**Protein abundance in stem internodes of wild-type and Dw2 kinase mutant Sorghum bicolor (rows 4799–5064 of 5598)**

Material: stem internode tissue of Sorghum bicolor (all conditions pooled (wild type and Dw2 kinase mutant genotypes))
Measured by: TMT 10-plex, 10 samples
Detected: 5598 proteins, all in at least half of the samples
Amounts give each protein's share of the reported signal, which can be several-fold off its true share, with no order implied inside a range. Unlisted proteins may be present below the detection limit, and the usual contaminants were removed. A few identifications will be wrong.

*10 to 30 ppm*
Sobic.001G008800.1 Arabidopsis Rice expressed protein
Sobic.001G009900.1 Arabidopsis homolog of bacterial PANC Rice pantoate--beta-alanine ligase, putative, expressed
Sobic.001G010900.1 Arabidopsis CAX interacting protein 1 Rice OsGrx_S14 - glutaredoxin subgroup II, expressed
Sobic.001G029000.1 Arabidopsis Mitochondrial transcription termination factor family protein Rice mTERF family protein, expressed
Sobic.001G053800.1 Arabidopsis Rice expressed protein
Sobic.001G064300.2 Arabidopsis Rice expressed protein
Sobic.001G065800.1 Arabidopsis glutathione S-transferase TAU 25 Rice glutathione S-transferase, putative, expressed
Sobic.001G078100.1 Arabidopsis Pyridoxal phosphate (PLP)-dependent transferases superfamily protein Rice expressed protein
Sobic.001G081400.1 Arabidopsis ankyrin repeat family protein Rice ankyrin repeat domain containing protein, putative, expressed
Sobic.001G090300.2
Sobic.001G107500.1 Arabidopsis cyclin-dependent kinase C
Sobic.001G115800.1 Arabidopsis Rice expressed protein
Sobic.001G124300.1 Arabidopsis Rice expressed protein
Sobic.001G133900.1 Arabidopsis Major facilitator superfamily protein Rice peptide transporter PTR2, putative, expressed
Sobic.001G134700.1 Arabidopsis 2Fe-2S ferredoxin-like superfamily protein Rice 2Fe-2S iron-sulfur cluster binding domain containing protein, expressed
Sobic.001G167500.2 Arabidopsis Ribosomal protein L25/Gln-tRNA synthetase, anti-codon-binding domain Rice ribosomal protein L25, putative, expressed
Sobic.001G179200.3 Arabidopsis xyloglucanase 113 Rice expressed protein
Sobic.001G193300.1 Arabidopsis Ypt/Rab-GAP domain of gyp1p superfamily protein Rice TBC domain containing protein, expressed
Sobic.001G201000.1 Arabidopsis Myosin heavy chain-related protein Rice protein transport protein-related, putative, expressed
Sobic.001G248900.1 Arabidopsis exocyst complex component sec15A Rice exocyst complex component 6, putative, expressed
Sobic.001G254400.1 Arabidopsis Oxidoreductase family protein Rice uncharacterized oxidoreductase, putative, expressed
Sobic.001G295500.1 Arabidopsis Rice expressed protein
Sobic.001G330000.1 Arabidopsis alpha/beta-Hydrolases superfamily protein Rice hydrolase, alpha/beta fold family domain containing protein, expressed
Sobic.001G361300.1 Arabidopsis CDPK-related kinase 1 Rice CAMK_CAMK_like.18 - CAMK includes calcium/calmodulin depedent protein kinases, expressed
Sobic.001G367100.2 Arabidopsis Rho GTPase activation protein (RhoGAP) with PH domain Rice pleckstrin homology domain-containing protein, putative, expressed
Sobic.001G367800.3 Arabidopsis Tetratricopeptide repeat (TPR)-like superfamily protein Rice tetratricopeptide repeat containing protein, putative, expressed
Sobic.001G368900.3 Arabidopsis IQ-domain 11 Rice IQ calmodulin-binding motif family protein, putative, expressed
Sobic.001G369800.1 Arabidopsis SKU5 similar 3 Rice monocopper oxidase, putative, expressed
Sobic.001G374800.1 Arabidopsis cell cycle checkpoint control protein family Rice auxin response factor 75, putative, expressed
Sobic.001G384200.1 Arabidopsis galacturonosyltransferase 7 Rice glycosyl transferase, family 8, putative, expressed
Sobic.001G393900.2 Arabidopsis FAD/NAD(P)-binding oxidoreductase family protein Rice FAD binding domain containing protein, expressed
Sobic.001G413200.1 Arabidopsis Rice expressed protein
Sobic.001G433900.1 Arabidopsis patatin-like protein 6 Rice PLA IIIA/PLP7, putative, expressed
Sobic.001G436400.4 Arabidopsis Class I peptide chain release factor Rice immature colon carcinoma transcript 1 protein precursor, putative, expressed
Sobic.001G439800.1 Arabidopsis subtilisin-like serine protease 2 Rice OsSub28 - Putative Subtilisin homologue, expressed
Sobic.001G461700.1 Arabidopsis methionyl-tRNA synthetase / methionine--tRNA ligase / MetRS (cpMetRS) Rice methionyl-tRNA synthetase, putative, expressed
Sobic.001G471500.3
Sobic.001G478400.2 Arabidopsis K-box region and MADS-box transcription factor family protein Rice OsMADS47 - MADS-box family gene with MIKCc type-box, expressed
Sobic.001G482300.1 Arabidopsis 3-ketoacyl-CoA synthase 10 Rice 3-ketoacyl-CoA synthase 10, putative, expressed
Sobic.001G483400.1 Arabidopsis lipoxygenase 3 Rice lipoxygenase protein, putative, expressed
Sobic.001G500300.1 Arabidopsis Splicing factor, CC1-like Rice transposon protein, putative, CACTA, En/Spm sub-class, expressed
Sobic.001G506300.1 Arabidopsis Exostosin family protein Rice xyloglucan galactosyltransferase KATAMARI1, putative, expressed
Sobic.001G515600.3 Arabidopsis Rice expressed protein
Sobic.001G518200.2 Arabidopsis Expressed protein Rice
Sobic.001G528600.1 Arabidopsis Remorin family protein Rice remorin family protein, putative, expressed
Sobic.001G543400.1 Arabidopsis Phosphoglycerate mutase family protein Rice phosphoglycerate mutase, putative, expressed
Sobic.001G543700.1 Arabidopsis alpha/beta-Hydrolases superfamily protein Rice palmitoyl-protein thioesterase 1 precursor, putative, expressed
Sobic.002G048700.3 Arabidopsis Major facilitator superfamily protein Rice BT1 family protein, putative, expressed
Sobic.002G056400.1 Arabidopsis KU70 homolog Rice ATP-dependent DNA helicase 2 subunit 1, putative, expressed
Sobic.002G076000.1 Arabidopsis Major facilitator superfamily protein Rice transporter-related, putative, expressed
Sobic.002G081600.1 Arabidopsis Ribosomal protein L7Ae/L30e/S12e/Gadd45 family protein Rice ribosomal protein L7Ae, putative, expressed
Sobic.002G109600.1 Arabidopsis Tic22-like family protein Rice tic22-like family domain containing protein, expressed
Sobic.002G111000.1 Arabidopsis Zn-dependent exopeptidases superfamily protein Rice peptidase, putative, expressed
Sobic.002G124600.16 Arabidopsis suppressor of abi3-5 Rice RNA recognition motif family protein, expressed
Sobic.002G134600.2 Arabidopsis Single-stranded nucleic acid binding R3H protein Rice nucleic acid binding protein, putative, expressed
Sobic.002G148100.2 Arabidopsis Sec14p-like phosphatidylinositol transfer family protein Rice CRAL/TRIO domain containing protein, expressed
Sobic.002G165300.2 Arabidopsis Rice MYB family transcription factor, putative, expressed
Sobic.002G202400.1 Arabidopsis Polynucleotidyl transferase, ribonuclease H-like superfamily protein Rice CAF1 family ribonuclease containing protein, putative, expressed
Sobic.002G211900.1 Arabidopsis RING/U-box superfamily protein Rice zinc finger, C3HC4 type domain containing protein, expressed
Sobic.002G232500.1 Arabidopsis MATE efflux family protein Rice MATE efflux family protein, putative, expressed
Sobic.002G236700.2 Arabidopsis movement protein binding protein 2C Rice TMV-MP30 binding protein 2C, putative, expressed
Sobic.002G239700.1 Arabidopsis Leucine-rich receptor-like protein kinase family protein Rice receptor-like protein kinase 2 precursor, putative, expressed
Sobic.002G242200.1 Arabidopsis WPP domain interacting protein 1 Rice expressed protein
Sobic.002G260700.1 Arabidopsis ARF GTPase-activating protein Rice ARF GTPase-activating domain-containing protein, putative, expressed
Sobic.002G271700.1 Arabidopsis Rhodanese/Cell cycle control phosphatase superfamily protein Rice rhodanese-like domain containing protein, putative, expressed
Sobic.002G273900.1 Arabidopsis Rice expressed protein
Sobic.002G278500.1 Arabidopsis Major facilitator superfamily protein Rice nodulin, putative, expressed
Sobic.002G280800.1 Arabidopsis basic region/leucine zipper motif 27 Rice bZIP transcription factor domain containing protein, expressed
Sobic.002G286100.1 Arabidopsis Regulator of Vps4 activity in the MVB pathway protein Rice DUF292 domain containing protein, expressed
Sobic.002G288300.1 Arabidopsis photosystem II light harvesting complex gene B1B2 Rice chlorophyll A-B binding protein, putative, expressed
Sobic.002G303800.1 Arabidopsis Rice expressed protein
Sobic.002G342600.1 Arabidopsis Cytochrome c Rice cytochrome c, putative, expressed
Sobic.002G348100.1 Arabidopsis ribosomal protein S13A Rice 40S ribosomal protein S13, putative, expressed
Sobic.002G361300.1 Arabidopsis Eukaryotic aspartyl protease family protein Rice eukaryotic aspartyl protease domain containing protein, expressed
Sobic.002G379000.1 Arabidopsis cytochrome C oxidase 6B Rice cytochrome c oxidase subunit, putative, expressed
Sobic.002G386300.1 Arabidopsis 3\-5\-exoribonuclease family protein Rice exosome complex exonuclease, putative, expressed
Sobic.002G395500.1 Arabidopsis ATP12 protein-related Rice ATP12 ATPase, putative, expressed
Sobic.002G427700.2 Arabidopsis Rice expressed protein
Sobic.003G017400.1 Arabidopsis phosphoglucosamine mutase-related Rice phosphoacetylglucosamine mutase, putative, expressed
Sobic.003G022300.1 Arabidopsis SOUL heme-binding family protein Rice SOUL heme-binding protein, putative, expressed
Sobic.003G025700.1 Arabidopsis Plant protein of unknown function (DUF641) Rice GIL1, putative, expressed
Sobic.003G046800.1 Arabidopsis Homeodomain-like superfamily protein Rice MYB family transcription factor, putative, expressed
Sobic.003G049600.2 Arabidopsis cellulose synthase 1 Rice CESA1 - cellulose synthase, expressed
Sobic.003G050200.1 Arabidopsis Embryo-specific protein 3, (ATS3) Rice embryo-specific 3, putative, expressed
Sobic.003G058800.1 Arabidopsis P-loop containing nucleoside triphosphate hydrolases superfamily protein Rice DEAD-box ATP-dependent RNA helicase, putative, expressed
Sobic.003G060300.3 Arabidopsis endoplasmic reticulum oxidoreductins 1 Rice endoplasmic oxidoreductin-1 precursor, putative, expressed
Sobic.003G089000.1 Arabidopsis ubiquitin-conjugating enzyme 23 Rice ubiquitin conjugating enzyme protein, putative, expressed
Sobic.003G100400.1 Arabidopsis RNI-like superfamily protein Rice TOO MANY MOUTHS precursor, putative, expressed
Sobic.003G104350.1 Arabidopsis NmrA-like negative transcriptional regulator family protein Rice isoflavone reductase homolog IRL, putative, expressed
Sobic.003G105900.2 Arabidopsis zinc ion binding Rice expressed protein
Sobic.003G116600.1 Arabidopsis Syntaxin/t-SNARE family protein Rice syntaxin, putative, expressed
Sobic.003G117800.1 Arabidopsis Zinc finger C-x8-C-x5-C-x3-H type family protein Rice zinc finger C-x8-C-x5-C-x3-H type family protein, expressed
Sobic.003G123100.1 Arabidopsis Rice expressed protein
Sobic.003G150800.1 Arabidopsis Albino or Glassy Yellow 1 Rice preprotein translocase subunit secA, chloroplast precursor, putative, expressed
Sobic.003G151200.1 Arabidopsis transducin family protein / WD-40 repeat family protein Rice WD domain, G-beta repeat domain containing protein, expressed
Sobic.003G154700.1 Arabidopsis NB-ARC domain-containing disease resistance protein Rice stripe rust resistance protein Yr10, putative, expressed
Sobic.003G190400.1 Arabidopsis Rice rossmann fold nucleotide-binding protein involved in DNA uptake, putative, expressed
Sobic.003G190800.1 Arabidopsis Rice GA18326-PA, putative, expressed
Sobic.003G191500.1 Arabidopsis Preprotein translocase Sec, Sec61-beta subunit protein Rice protein transport protein Sec61 subunit beta, putative, expressed
Sobic.003G197800.2 Arabidopsis Cyclophilin-like peptidyl-prolyl cis-trans isomerase family protein Rice peptidyl-prolyl cis-trans isomerase, putative, expressed
Sobic.003G212900.1 Arabidopsis C3HC zinc finger-like Rice zinc ion binding protein, putative, expressed
Sobic.003G222700.2 Arabidopsis P-loop containing nucleoside triphosphate hydrolases superfamily protein Rice DEAD/DEAH box helicase, putative, expressed
Sobic.003G252600.1 Arabidopsis Nucleotidyltransferase family protein Rice PAP/25A associated domain containing protein, putative, expressed
Sobic.003G256200.1 Arabidopsis chloroplast 30S ribosomal protein S20, putative Rice ribosomal protein rpS20, putative, expressed
Sobic.003G264600.1 Arabidopsis glutathione S-transferase TAU 18 Rice glutathione S-transferase, putative, expressed
Sobic.003G264800.1 Arabidopsis Uncharacterised conserved protein UCP031088, alpha/beta hydrolase Rice expressed protein
Sobic.003G290900.2 Arabidopsis Peptidase M28 family protein Rice peptidase, putative, expressed
Sobic.003G314100.1 Arabidopsis LisH and RanBPM domains containing protein Rice AGAP000951-PA, putative, expressed
Sobic.003G328300.2 Arabidopsis UDP-Glycosyltransferase superfamily protein Rice cytokinin-N-glucosyltransferase 1, putative, expressed
Sobic.003G343500.1 Arabidopsis alternative NAD(P)H dehydrogenase 2 Rice NADH-ubiquinone oxidoreductase, mitochondrial precursor, putative, expressed
Sobic.003G345400.1 Arabidopsis Haloacid dehalogenase-like hydrolase (HAD) superfamily protein Rice NLI interacting factor-like phosphatase, putative, expressed
Sobic.003G350600.1 Arabidopsis HVA22-like protein K Rice HVA22, putative, expressed
Sobic.003G354900.1 Arabidopsis Regulator of chromosome condensation (RCC1) family protein Rice regulator of chromosome condensation, putative, expressed
Sobic.003G361500.1 Arabidopsis RNA-binding protein-related Rice zinc finger family protein, putative, expressed
Sobic.003G364300.1 Arabidopsis chitinase A Rice glycosyl hydrolase, putative, expressed
Sobic.003G373600.1 Arabidopsis serine hydroxymethyltransferase 7 Rice serine hydroxymethyltransferase, mitochondrial precursor, putative, expressed
Sobic.003G389100.2 Arabidopsis formin homology 1 Rice formin-like protein 1 precursor, putative, expressed
Sobic.003G393800.1 Arabidopsis plastid-specific ribosomal protein 4 Rice 30S ribosomal protein S31, chloroplast precursor, putative, expressed
Sobic.003G396100.1 Arabidopsis Mitochondrial transcription termination factor family protein Rice mTERF family protein, expressed
Sobic.003G403300.1 Arabidopsis sucrose phosphate synthase 3F Rice sucrose-phosphate synthase, putative, expressed
Sobic.003G414300.1 Arabidopsis Protein of unknown function (DUF1624) Rice heparan-alpha-glucosaminide N-acetyltransferase, putative, expressed
Sobic.003G433750.1 Arabidopsis phosphatidylserine decarboxylase 2 Rice phosphatidylserine decarboxylase, putative, expressed
Sobic.003G434900.2 Arabidopsis Copine (Calcium-dependent phospholipid-binding protein) family Rice copine, putative, expressed
Sobic.003G445500.1 Arabidopsis P-glycoprotein 20 Rice ABC transporter, ATP-binding protein, putative, expressed
Sobic.004G006000.1 Arabidopsis Rice hypothetical protein
Sobic.004G068300.1 Arabidopsis Inorganic H pyrophosphatase family protein Rice inorganic H+ pyrophosphatase, putative, expressed
Sobic.004G073500.3 Arabidopsis ABC transporter family protein Rice multidrug resistance protein, putative, expressed
Sobic.004G073800.1 Arabidopsis STRUBBELIG-receptor family 8 Rice STRUBBELIG-RECEPTOR FAMILY 7 precursor, putative, expressed
Sobic.004G076000.1 Arabidopsis Thioredoxin superfamily protein Rice peroxiredoxin, putative, expressed
Sobic.004G077400.1 Arabidopsis Rice expressed protein
Sobic.004G099300.2 Arabidopsis tonoplast monosaccharide transporter2 Rice transporter family protein, putative, expressed
Sobic.004G109000.1 Arabidopsis Chalcone-flavanone isomerase family protein Rice chalcone isomerase 3, putative, expressed
Sobic.004G111000.2 Arabidopsis global transcription factor group E4 Rice bromodomain containing protein, expressed
Sobic.004G119100.1 Arabidopsis Optic atrophy 3 protein (OPA3) Rice expressed protein
Sobic.004G119500.3 Arabidopsis plastidic type i signal peptidase 1 Rice peptidase, putative, expressed
Sobic.004G121100.2 Arabidopsis Rice expressed protein
Sobic.004G122500.1 Arabidopsis RHO guanyl-nucleotide exchange factor 11 Rice dynein light chain type 1 domain containing protein, expressed
Sobic.004G127900.1 Arabidopsis RNI-like superfamily protein Rice Leucine Rich Repeat family protein, expressed
Sobic.004G172600.1 Arabidopsis Tetratricopeptide repeat (TPR)-like superfamily protein Rice tetratricopeptide repeat containing protein, putative, expressed
Sobic.004G175700.1 Arabidopsis ssDNA-binding transcriptional regulator Rice tetratricopeptide repeat domain containing protein, expressed
Sobic.004G186500.3 Arabidopsis alpha/beta-Hydrolases superfamily protein Rice gibberellin receptor GID1L2, putative, expressed
Sobic.004G189800.2 Arabidopsis ABC2 homolog 13 Rice ABC1 family domain containing protein, putative, expressed
Sobic.004G201900.1 Arabidopsis Rice expressed protein
Sobic.004G227300.3 Arabidopsis Endosomal targeting BRO1-like domain-containing protein Rice vacuolar protein-sorting protein bro1, putative, expressed
Sobic.004G237100.1 Arabidopsis Integrase-type DNA-binding superfamily protein Rice AP2/EREBP transcription factor BABY BOOM, putative, expressed
Sobic.004G237300.1 Arabidopsis TEOSINTE BRANCHED, cycloidea and PCF (TCP) 14 Rice TCP-domain protein, putative, expressed
Sobic.004G259000.1 Arabidopsis fimbrin-like protein 2 Rice fimbrin-like protein 2, putative, expressed
Sobic.004G279500.5 Arabidopsis Rice expressed protein
Sobic.004G332400.2 Arabidopsis neurochondrin family protein Rice neurochondrin family protein, putative, expressed
Sobic.004G333400.1 Arabidopsis plastid transcriptionally active 17 Rice COBW domain containing protein, putative, expressed
Sobic.004G336200.1 Arabidopsis CLP protease proteolytic subunit 6 Rice OsClp6 - Putative Clp protease homologue, expressed
Sobic.005G014700.4 Arabidopsis chloroplastic NIFS-like cysteine desulfurase Rice aminotransferase, putative, expressed
Sobic.005G046500.1 Arabidopsis ACT-like protein tyrosine kinase family protein Rice protein kinase family protein, putative, expressed
Sobic.005G110457.1 Arabidopsis Glycosyl hydrolase family protein Rice beta-D-xylosidase, putative, expressed
Sobic.005G122300.1 Arabidopsis Beta-1,3-N-Acetylglucosaminyltransferase family protein Rice expressed protein
Sobic.005G177700.1 Arabidopsis SNARE associated Golgi protein family Rice transmembrane protein 49, putative, expressed
Sobic.005G194800.1 Arabidopsis SPIRAL1-like2 Rice nitrilase-associated protein, putative, expressed
Sobic.005G209900.1 Arabidopsis Protein of unknown function (DUF594) Rice expressed protein
Sobic.006G003000.1 Arabidopsis Rice expressed protein
Sobic.006G021100.1 Arabidopsis ascorbate peroxidase 3 Rice OsAPx3 - Peroxisomal Ascorbate Peroxidase encoding gene 5,8, expressed
Sobic.006G053500.1 Arabidopsis Domain of unknown function (DUF1767) Rice expressed protein
Sobic.006G059000.1 Arabidopsis Exostosin family protein Rice exostosin family domain containing protein, expressed
Sobic.006G084000.1 Arabidopsis Methylthiotransferase Rice CDK5RAP1, putative, expressed
Sobic.006G100000.1 Arabidopsis Tetratricopeptide repeat (TPR)-like superfamily protein Rice pentatricopeptide, putative, expressed
Sobic.006G103100.1 Arabidopsis lipoic acid synthase 1 Rice radical SAM enzyme, putative, expressed
Sobic.006G108700.1 Arabidopsis receptor-like kinase 1 Rice atypical receptor-like kinase MARK, putative, expressed
Sobic.006G123300.1 Arabidopsis peptidemethionine sulfoxide reductase 1 Rice peptide methionine sulfoxide reductase, putative, expressed
Sobic.006G146800.1 Arabidopsis casein kinase I Rice CK1_CaseinKinase_1.7 - CK1 includes the casein kinase 1 kinases, expressed
Sobic.006G152000.1 Arabidopsis reticulata-related 1 Rice expressed protein
Sobic.006G157300.2 Arabidopsis Rice expressed protein
Sobic.006G158332.1
Sobic.006G164000.1 Arabidopsis Ubiquitin-specific protease family C19-related protein Rice expressed protein
Sobic.006G180900.4 Arabidopsis indeterminate(ID)-domain 5 Rice ZOS4-11 - C2H2 zinc finger protein, expressed
Sobic.006G186200.1 Arabidopsis glycosyltransferase 18 Rice exostosin family domain containing protein, expressed
Sobic.006G188600.1 Arabidopsis Protein of unknown function (DUF604) Rice fringe-related protein, putative, expressed
Sobic.006G193100.1 Arabidopsis DHHC-type zinc finger family protein Rice zinc finger family protein, putative, expressed
Sobic.006G204000.2 Arabidopsis ascorbate peroxidase 4 Rice peroxidase precursor, putative, expressed
Sobic.006G207600.1 Arabidopsis Rice expressed protein
Sobic.006G237400.1 Arabidopsis cyclic nucleotide-gated channel 6 Rice cyclic nucleotide-gated ion channel, putative, expressed
Sobic.006G252300.1 Arabidopsis BSD domain-containing protein Rice BSD domain-containing protein, putative, expressed
Sobic.006G255000.2 Arabidopsis TLD-domain containing nucleolar protein Rice TLD family protein, putative, expressed
Sobic.006G255100.2 Arabidopsis peptidylprolyl cis/trans isomerase, NIMA-interacting 1 Rice peptidyl-prolyl cis-trans isomerase, putative, expressed
Sobic.006G281000.1 Arabidopsis S-adenosyl-L-methionine-dependent methyltransferases superfamily protein Rice methyltransferase, putative, expressed
Sobic.007G008800.2 Arabidopsis ENTH/VHS/GAT family protein Rice VHS and GAT domain containing protein, expressed
Sobic.007G008900.1 Arabidopsis Phosphoinositide phosphatase family protein Rice SAC domain containing protein, putative, expressed
Sobic.007G024700.1 Arabidopsis Protein phosphatase 2A regulatory B subunit family protein Rice transposon protein, putative, unclassified, expressed
Sobic.007G034200.2 Arabidopsis SNF2 domain-containing protein / helicase domain-containing protein Rice DRD1, putative, expressed
Sobic.007G056300.1
Sobic.007G069000.7 Arabidopsis glyoxalase I homolog Rice glyoxalase family protein, putative, expressed
Sobic.007G095500.1 Arabidopsis Rice expressed protein
Sobic.007G096200.1 Arabidopsis Transducin/WD40 repeat-like superfamily protein Rice WD-40 repeat protein family, putative, expressed
Sobic.007G103600.2 Arabidopsis Kinase-related protein of unknown function (DUF1296) Rice protein of unknown function DUF1296 domain containing protein, expressed
Sobic.007G104800.2 Arabidopsis Rice expressed protein
Sobic.007G108900.1 Arabidopsis acclimation of photosynthesis to environment Rice APE1, putative, expressed
Sobic.007G171800.1 Arabidopsis 31-kDa RNA binding protein Rice RNA recognition motif containing protein, putative, expressed
Sobic.007G182000.1
Sobic.007G185100.1 Arabidopsis FKBP-like peptidyl-prolyl cis-trans isomerase family protein Rice peptidyl-prolyl cis-trans isomerase, FKBP-type, putative, expressed
Sobic.007G209400.1 Arabidopsis Rice expressed protein
Sobic.007G210801.5 Arabidopsis 2-oxoglutarate (2OG) and Fe(II)-dependent oxygenase superfamily protein Rice jmjC domain-containing protein 5, putative, expressed
Sobic.008G018000.1 Arabidopsis translocase inner membrane subunit 8 Rice mitochondrial import inner membrane translocase subunit Tim, putative, expressed
Sobic.008G046800.1 Arabidopsis ACT-like protein tyrosine kinase family protein Rice protein kinase family protein, putative, expressed
Sobic.008G047300.1 Arabidopsis sequence-specific DNA binding transcription factors Rice homeodomain, putative, expressed
Sobic.008G051100.1 Arabidopsis Ssu72-like family protein Rice RNA polymerase II subunit A C-terminal domain phosphatase ssu72, putative, expressed
Sobic.008G053600.1 Arabidopsis fucosyltransferase 13 Rice alpha-1,4-fucosyltransferase, putative, expressed
Sobic.008G068100.1 Arabidopsis Pseudouridine synthase family protein Rice tRNA pseudouridine synthase family protein, putative, expressed
Sobic.008G083300.1 Arabidopsis Leucine-rich repeat protein kinase family protein Rice expressed protein
Sobic.008G088857.2 Arabidopsis Rice amidohydrolase, putative, expressed
Sobic.008G098300.1 Arabidopsis ubiquitin-specific protease 26 Rice ubiquitin carboxyl-terminal hydrolase 26, putative, expressed
Sobic.008G131100.3 Arabidopsis Metallopeptidase M24 family protein Rice xaa-Pro aminopeptidase, putative, expressed
Sobic.008G173400.4 Arabidopsis NagB/RpiA/CoA transferase-like superfamily protein Rice initiation factor 2 subunit family domain containing protein, expressed
Sobic.008G185400.2 Arabidopsis RAB homolog 1 Rice ras-related protein, putative, expressed
Sobic.008G185800.1 Arabidopsis translation initiation factor 3 (IF-3) family protein Rice translation initiation factor IF-3, putative, expressed
Sobic.009G001400.1 Arabidopsis SNF7 family protein Rice SNF7 domain containing protein, putative, expressed
Sobic.009G052500.1 Arabidopsis RNA polymerase Rpb7-like, N-terminal domain Rice RNA polymerase Rpb7, N-terminal domain containing protein, expressed
Sobic.009G063200.1 Arabidopsis Alba DNA/RNA-binding protein Rice protein of unknown function domain containing protein, expressed
Sobic.009G073400.1 Arabidopsis Galactosyltransferase family protein Rice galactosyltransferase family protein, putative, expressed
Sobic.009G123300.1 Arabidopsis sulfoquinovosyldiacylglycerol 1 Rice NAD dependent epimerase/dehydratase family protein, putative, expressed
Sobic.009G124700.1 Arabidopsis DNAse I-like superfamily protein Rice endonuclease/exonuclease/phosphatase family domain containing protein, expressed
Sobic.009G127500.5 Arabidopsis debranching enzyme 1 Rice Alpha amylase, catalytic domain containing protein, expressed
Sobic.009G156200.1 Arabidopsis Carbohydrate-binding-like fold Rice starch binding domain containing protein, putative, expressed
Sobic.009G160700.1 Arabidopsis Mitochondrial glycoprotein family protein Rice mitochondrial glycoprotein, putative, expressed
Sobic.009G166600.1 Arabidopsis GDA1/CD39 nucleoside phosphatase family protein Rice nucleoside-triphosphatase, putative, expressed
Sobic.009G178400.1 Arabidopsis 2-oxoglutarate (2OG) and Fe(II)-dependent oxygenase superfamily protein Rice oxidoreductase, putative, expressed
Sobic.009G205600.1 Arabidopsis UDP-glucosyl transferase 88A1 Rice anthocyanidin 5,3-O-glucosyltransferase, putative, expressed
Sobic.009G218450.1 Arabidopsis P-glycoprotein 11 Rice MDR-like ABC transporter, putative, expressed
Sobic.009G224700.1 Arabidopsis anti- silencing function 1b Rice anti-silencing protein, ASF1-like domain containing protein, expressed
Sobic.009G260700.3 Arabidopsis Immunoglobulin E-set superfamily protein Rice rho GDP-dissociation inhibitor 1, putative, expressed
Sobic.010G001500.2 Arabidopsis MEI2-like protein 5 Rice AML1, putative, expressed
Sobic.010G009400.1 Arabidopsis extra-large GTP-binding protein 3 Rice G-protein alpha subunit, putative, expressed
Sobic.010G035200.1 Arabidopsis ssDNA-binding transcriptional regulator Rice whirly transcription factor domain containing protein, expressed
Sobic.010G050200.1 Arabidopsis 2-oxoglutarate (2OG) and Fe(II)-dependent oxygenase superfamily protein Rice flavonol synthase/flavanone 3-hydroxylase, putative, expressed
Sobic.010G085600.1 Arabidopsis peptidyl-prolyl cis-trans isomerase / cyclophilin-40 (CYP40) / rotamase Rice peptidyl-prolyl cis-trans isomerase CYP40, putative, expressed
Sobic.010G091200.4 Arabidopsis Mitochondrial transcription termination factor family protein Rice mTERF family protein, expressed
Sobic.010G093400.1 Arabidopsis starch synthase 2 Rice soluble starch synthase 2-3, chloroplast precursor, putative, expressed
Sobic.010G100900.1 Arabidopsis Alanyl-tRNA synthetase, class IIc Rice alanyl-tRNA synthetase, putative, expressed
Sobic.010G101500.1 Arabidopsis BTB/POZ domain-containing protein Rice skp1 family, tetramerisation domain containing protein, expressed
Sobic.010G123700.1 Arabidopsis Rice expressed protein
Sobic.010G138200.3 Arabidopsis decapping 5 Rice expressed protein
Sobic.010G176300.1 Arabidopsis histone deacetylase 1 Rice histone deacetylase 19, putative, expressed
Sobic.010G176900.1 Arabidopsis Rice expressed protein
Sobic.010G205100.1 Arabidopsis sucrose phosphate synthase 1F Rice sucrose-phosphate synthase, putative, expressed
Sobic.010G205900.1 Arabidopsis transducin family protein / WD-40 repeat family protein Rice WD repeat-containing protein, putative, expressed
Sobic.010G231200.1 Arabidopsis Remorin family protein Rice remorin C-terminal domain containing protein, putative, expressed
Sobic.010G248100.1 Arabidopsis exocyst subunit exo70 family protein G1 Rice ATEXO70G1, putative, expressed

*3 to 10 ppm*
Sobic.001G289400.2 Arabidopsis AMMECR1 family Rice expressed protein
Sobic.001G326100.1 Arabidopsis myosin heavy chain-related Rice expressed protein
Sobic.002G112400.5 Arabidopsis PGR5-LIKE A Rice expressed protein
Sobic.002G168600.1 Arabidopsis Xanthine/uracil permease family protein Rice nucleobase-ascorbate transporter, putative, expressed
Sobic.002G371000.1 Arabidopsis alfin-like 5 Rice PHD finger protein, putative, expressed
Sobic.002G389600.2 Arabidopsis DNA-binding storekeeper protein-related transcriptional regulator Rice transcription regulator, putative, expressed
Sobic.002G392800.1 Arabidopsis P-loop containing nucleoside triphosphate hydrolases superfamily protein Rice thymidylate kinase, putative, expressed
Sobic.003G052800.1 Arabidopsis ARM repeat superfamily protein Rice RST1, putative, expressed
Sobic.003G104200.1 Arabidopsis Rice expressed protein
Sobic.003G150500.1 Arabidopsis ABC transporter 1 Rice uncharacterized aarF domain-containing protein kinase 4, putative, expressed
Sobic.003G151300.2 Arabidopsis Protein kinase superfamily protein Rice serine/threonine-protein kinase, putative, expressed
Sobic.003G346400.1 Arabidopsis vacuolar proton ATPase A1 Rice vacuolar ATP synthase 98 kDa subunit, putative, expressed
Sobic.003G354500.1 Arabidopsis S-adenosyl-L-methionine-dependent methyltransferases superfamily protein Rice methyltransferase, putative, expressed
Sobic.003G416400.1 Arabidopsis Transducin/WD40 repeat-like superfamily protein Rice WD40-like domain containing protein, putative, expressed
Sobic.005G039500.1 Arabidopsis chloroplast signal recognition particle 54 kDa subunit Rice signal recognition particle 54 kDa protein, putative, expressed
Sobic.005G143500.1 Arabidopsis GLU-ADT subunit B Rice aspartyl/glutamyl-tRNA amidotransferase subunit B, putative, expressed
Sobic.006G134500.2 Arabidopsis LETM1-like protein Rice calcium-binding mitochondrial protein anon-60Da, putative, expressed
Sobic.008G153200.2 Arabidopsis FAD/NAD(P)-binding oxidoreductase family protein Rice FAD dependent oxidoreductase, putative, expressed
Sobic.009G132900.3 Arabidopsis pyruvate orthophosphate dikinase Rice pyruvate, phosphate dikinase, chloroplast precursor, putative, expressed
Sobic.009G175200.2 Arabidopsis Rice transposon protein, putative, unclassified, expressed
Sobic.010G237900.1 Arabidopsis RNA-binding (RRM/RBD/RNP motifs) family protein Rice RNA recognition motif containing protein, putative, expressed
Sobic.K013100.1 Arabidopsis Adenine nucleotide alpha hydrolases-like superfamily protein Rice universal stress protein domain containing protein, putative, expressed